**T-complex protein 1 subunit alpha (cct1), Schizosaccharomyces pombe [O94501]**

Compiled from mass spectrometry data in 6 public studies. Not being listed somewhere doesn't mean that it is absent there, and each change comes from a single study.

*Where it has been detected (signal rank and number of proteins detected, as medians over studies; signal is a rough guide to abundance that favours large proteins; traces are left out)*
• cultured cells	#360 of 1800 (4 studies, 240 to 550)

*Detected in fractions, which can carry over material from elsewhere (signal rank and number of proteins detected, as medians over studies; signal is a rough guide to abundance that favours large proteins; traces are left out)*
• cultured cells, culture medium	#390 of 2800 (1 study)

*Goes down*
• Schizosaccharomyces pombe whole-cell lysates; phosphate-free medium for 8 h vs before starvation: 1.3x
• Schizosaccharomyces pombe whole-cell lysates; phosphate-free medium for 12 h vs before starvation: 1.4x
• Schizosaccharomyces pombe whole-cell lysates; phosphate-free medium for 24 h vs before starvation: 1.7x